== Glycine max 3-deoxy-8-phosphooctulonate synthase (GLYMA_09G244900) ==

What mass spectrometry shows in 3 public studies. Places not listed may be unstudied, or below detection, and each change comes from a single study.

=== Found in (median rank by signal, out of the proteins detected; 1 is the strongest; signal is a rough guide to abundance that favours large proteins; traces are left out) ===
- root	no. 460 of 5500 (1 study)
- leaf	no. 710 of 7200 (1 study)
- radicle	no. 730 of 3100 (1 study)